== Kxd1 (KxDL motif-containing protein 1), Rattus norvegicus ==

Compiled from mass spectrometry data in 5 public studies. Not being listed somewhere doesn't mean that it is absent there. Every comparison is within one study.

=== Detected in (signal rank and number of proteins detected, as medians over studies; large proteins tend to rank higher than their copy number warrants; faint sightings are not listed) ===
- spinal cord [no. 1400 of 6000 (2 studies, 100 to 2700)]
- skeletal muscle [no. 1200 of 3400 (1 study)]
- kidney [no. 2900 of 6200 (2 studies, 1300 to 4400)]
- lung [no. 3600 of 7600 (2 studies, 1200 to 6000)]

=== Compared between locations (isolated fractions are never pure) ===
- testis vs kidney, in Rattus norvegicus: 1.8× higher (n=4)